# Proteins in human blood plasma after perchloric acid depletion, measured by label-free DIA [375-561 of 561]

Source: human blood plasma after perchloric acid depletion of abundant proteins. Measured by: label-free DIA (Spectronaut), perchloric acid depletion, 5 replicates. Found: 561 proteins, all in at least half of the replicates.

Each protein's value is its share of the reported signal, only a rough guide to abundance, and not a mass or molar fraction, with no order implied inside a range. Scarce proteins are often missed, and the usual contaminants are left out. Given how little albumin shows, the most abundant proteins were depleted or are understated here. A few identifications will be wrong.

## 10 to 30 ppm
symbol,protein
AXL,Tyrosine-protein kinase receptor UFO
BCAN,Brevican core protein
BIN2,Bridging integrator 2
C4B,Complement C4-B
C4BPA,C4b-binding protein alpha chain
C4BPB,C4b-binding protein beta chain
CACNA2D1,Voltage-dependent calcium channel subunit alpha-2/delta-1
CAST,Calpastatin
CD248,Endosialin
CD46,Membrane cofactor protein
CD48,CD48 antigen
CD99L2,CD99 antigen-like protein 2
CDHR2,Cadherin-related family member 2
CFD,Complement factor D
CFL1,Cofilin-1
CGREF1,Cell growth regulator with EF hand domain protein 1
CPN1,Carboxypeptidase N catalytic chain
DLK1,Protein delta homolog 1
EMILIN2,EMILIN-2
F13A1,Coagulation factor XIII A chain
F9,Coagulation factor IX
FABP5,Fatty acid-binding protein 5
GFRA2,GDNF family receptor alpha-2
GPX3,Glutathione peroxidase 3
H2AC4/H2AC11/H2AC7/…,Histone H2A type 1-B/E
H2BC12/H2BC11/H2BC17/…,Histone H2B type 1-K
HABP2,Factor VII-activating protease
HEPACAM2,HEPACAM family member 2
HLA-B/HLA-C,"HLA class I histocompatibility antigen, B alpha chain"
IGFALS,Insulin-like growth factor-binding protein complex acid labile subunit
IGHV3-49,Immunoglobulin heavy variable 3-49
IGKV1-8,Immunoglobulin kappa variable 1-8
IGLV2-14,Immunoglobulin lambda variable 2-14
IGLV5-45,Immunoglobulin lambda variable 5-45
IGLV6-57,Immunoglobulin lambda variable 6-57
IGLV9-49,Immunoglobulin lambda variable 9-49
IMUP,Immortalization up-regulated protein
KIAA0319L,Dyslexia-associated protein KIAA0319-like protein
LASP1,LIM and SH3 domain protein 1
LILRB5,Leukocyte immunoglobulin-like receptor subfamily B member 5
MANF,Mesencephalic astrocyte-derived neurotrophic factor
MARCKSL1,MARCKS-related protein
MGP,Matrix Gla protein
PCSK9,Proprotein convertase subtilisin/kexin type 9
PRB1,Basic salivary proline-rich protein 1
PROC,Vitamin K-dependent protein C
PTMA,Prothymosin alpha
PTPRC,Receptor-type tyrosine-protein phosphatase C
PTPRZ1,Receptor-type tyrosine-protein phosphatase zeta
QSOX1,Sulfhydryl oxidase 1
RCSD1,CapZ-interacting protein
S100A4,Protein S100-A4
SERPINF1,Pigment epithelium-derived factor
SLC38A10,Solute carrier family 38 member 10
SPARC,SPARC
SPN,Leukosialin
TGFBI,Transforming growth factor-beta-induced protein ig-h3

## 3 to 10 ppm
gene,protein name
ALPL,"Alkaline phosphatase, tissue-nonspecific isozyme"
ANG,Angiogenin
ANGPTL3,Angiopoietin-related protein 3
APLP1,Amyloid beta precursor like protein 1
ARHGDIB,Rho GDP-dissociation inhibitor 2
ARPP19,cAMP-regulated phosphoprotein 19
C17orf58,UPF0450 protein C17orf58
C6,Complement component C6
C7,Complement component C7
C8A,Complement component C8 alpha chain
C8B,Complement component C8 beta chain
C8G,Complement component C8 gamma chain
CA1,Carbonic anhydrase 1
CALM1/CALM2/CALM3,Calmodulin-1
CCL24,C-C motif chemokine 24
CD200R1,Cell surface glycoprotein CD200 receptor 1
CD276,CD276 antigen
CD33,Myeloid cell surface antigen CD33
CD5L,CD5 antigen-like
CD74,HLA class II histocompatibility antigen gamma chain
CD86,T-lymphocyte activation antigen CD86
CLCA1,Calcium-activated chloride channel regulator 1
CNTFR,Ciliary neurotrophic factor receptor subunit alpha
COL2A1,Collagen alpha-1(II) chain
CORO1A,Coronin-1A
CTBS,Di-N-acetylchitobiase
CTSF,Cathepsin F
CTSG,Cathepsin G
CYCS,Cytochrome c
DAP,Death-associated protein 1
DBI,Acyl-CoA-binding protein
DIAPH1,Protein diaphanous homolog 1
DMP1,Dentin matrix acidic phosphoprotein 1
DMTN,Dematin
EEF1A1/EEF1A1P5,Elongation factor 1-alpha 1
EMILIN3,EMILIN-3
ENO1,Alpha-enolase
EPB41L2,Band 4.1-like protein 2
ERVMER34-1,Endogenous retroviral envelope protein HEMO
F11,Coagulation factor XI
F8,Coagulation factor VIII
FAM3C,Protein FAM3C
FBN1,Fibrillin-1
FCAMR,High affinity immunoglobulin alpha and immunoglobulin mu Fc receptor
FYB1,FYN-binding protein 1
GGCT,Gamma-glutamylcyclotransferase
GP6,Platelet glycoprotein VI
GRN,Progranulin
H4C1,Histone H4
HGFAC,Hepatocyte growth factor activator serine protease
HMCN2,Hemicentin-2
HMGB2,High mobility group protein B2
HNRNPA1L3/HNRNPA1,Heterogeneous nuclear ribonucleoprotein A1-like 3
HSP90B1,Endoplasmin
IGDCC4,Immunoglobulin superfamily DCC subclass member 4
IGF1,Insulin-like growth factor 1
IGHV1-69,Immunoglobulin heavy variable 1-69
IGHV2-26,Immunoglobulin heavy variable 2-26
IGKV1-16,Immunoglobulin kappa variable 1-16
IGKV1-17,Immunoglobulin kappa variable 1-17
IGKV1-39/IGKV1D-39,Immunoglobulin kappa variable 1-39
INHBE,Inhibin beta E chain
ITIH3,Inter-alpha-trypsin inhibitor heavy chain H3
JSRP1,Junctional sarcoplasmic reticulum protein 1
LBP,Lipopolysaccharide-binding protein
LCAT,Phosphatidylcholine-sterol acyltransferase
LEPR,Leptin receptor
LILRA2,Leukocyte immunoglobulin-like receptor subfamily A member 2
MAGED2,Melanoma-associated antigen D2
MUC20,Mucin-20
MXRA7,Matrix-remodeling-associated protein 7
MYH9,Myosin-9
NCAN,Neurocan core protein
OSTM1,Osteopetrosis-associated transmembrane protein 1
PCDH9,Protocadherin-9
PCNP,PEST proteolytic signal-containing nuclear protein
PDGFA,Platelet-derived growth factor subunit A
PGLYRP2,N-acetylmuramoyl-L-alanine amidase
POSTN,Periostin
PRELP,Prolargin
PSAP,Prosaposin
PTMS,Parathymosin
PTPRG,Receptor-type tyrosine-protein phosphatase gamma
RIDA,2-iminobutanoate/2-iminopropanoate deaminase
S100A12,Protein S100-A12
SELE,E-selectin
SERPINE1,Plasminogen activator inhibitor 1
SERPINE2,Glia-derived nexin
SEZ6L,Seizure 6-like protein
SFTPB,Pulmonary surfactant-associated protein B
SIRPB1,Signal-regulatory protein beta-1
SMOC1,SPARC-related modular calcium-binding protein 1
SMPDL3A,Cyclic GMP-AMP phosphodiesterase SMPDL3A
SOD3,Extracellular superoxide dismutase [Cu-Zn]
ST8SIA4,"CMP-N-acetylneuraminate-poly-alpha-2,8-sialyltransferase"
STC2,Stanniocalcin-2
STIM1,Stromal interaction molecule 1
TPM2/TPM1,Tropomyosin beta chain
VASP,Vasodilator-stimulated phosphoprotein

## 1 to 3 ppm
gene,description
CD84,SLAM family member 5
CDH17,Cadherin-17
CRP,C-reactive protein
FBLN1,Fibulin-1
FCN3,Ficolin-3
HMGB1P1/HMGB1,High mobility group protein B1-like 1
HMGN1,Non-histone chromosomal protein HMG-14
HNRNPA2B1,Heterogeneous nuclear ribonucleoproteins A2/B1
HSP90AA1,Heat shock protein HSP 90-alpha
HSPA5,Endoplasmic reticulum chaperone BiP
IGHD,Immunoglobulin heavy constant delta
IGKV2-28/IGKV2D-28,Immunoglobulin kappa variable 2-28
MST1,Hepatocyte growth factor-like protein
PAM,Peptidyl-glycine alpha-amidating monooxygenase
PZP,Pregnancy zone protein
SCG3,Secretogranin-3
SEMA4D,Semaphorin-4D
SERBP1,SERPINE1 mRNA-binding protein 1
SERPINB1,Leukocyte elastase inhibitor
SERPINI1,Neuroserpin
SLC39A10,Zinc transporter ZIP10
THBS1,Thrombospondin-1
VWF,von Willebrand factor

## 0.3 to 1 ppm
symbol,name
CRTAC1,Cartilage acidic protein 1
DSG2,Desmoglein-2
F13B,Coagulation factor XIII B chain
LCP1,Plastin-2
PCYOX1,Prenylcysteine oxidase 1
TFRC,Transferrin receptor protein 1
TNXB,Tenascin-X

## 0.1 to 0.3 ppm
gene,protein name
CETP,Cholesteryl ester transfer protein